Title: Elongator complex protein 5 (Elp5), Rattus norvegicus [Q6IUP3]

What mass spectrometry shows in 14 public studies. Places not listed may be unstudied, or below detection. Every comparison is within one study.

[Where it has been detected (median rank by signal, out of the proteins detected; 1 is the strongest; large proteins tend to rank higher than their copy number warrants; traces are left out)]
• cerebellum molecular layer: no. 940 of 5100 (1 study)
• cerebellar white matter: no. 1100 of 4900 (1 study)
• heart: no. 1800 of 5400 (2 studies, 580 to 3100)
• primitive heart tube: no. 3300 of 7100 (1 study)
• heart primordium: no. 3300 of 7200 (1 study)
• lateral septum: no. 2600 of 3800 (1 study)
• spinal cord: no. 3300 of 5500 (2 studies, 2300 to 4300)
• neurointermediate lobe of pituitary: no. 4100 of 7400 (2 studies, 3800 to 4500)
• INS-1E cells: no. 4900 of 10000 (1 study)
• hippocampus: no. 5000 of 8500 (2 studies, 4800 to 5200)

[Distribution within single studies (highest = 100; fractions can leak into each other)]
• fractions of INS-1E cells: cytoplasm 100, whole 34, membranes 10, nucleus 6

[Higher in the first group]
• ATG5 knockout vs wild type — rat PC12 cells (total cell lysate) — 1.8× (n=3)

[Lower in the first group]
• 7-day myotubes vs undifferentiated myoblasts — membrane-enriched fraction of rat L6 myoblast cell line differentiated into myotubes — 1.5× (n=3)

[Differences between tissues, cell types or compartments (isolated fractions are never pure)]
• cytoplasm vs total lysate — Rattus norvegicus INS-1E cells — 2.1× higher (n=3)
• membrane fraction vs total lysate — Rattus norvegicus INS-1E cells — 4× lower (n=3)
• nucleus vs total lysate — Rattus norvegicus INS-1E cells — 5× lower (n=3)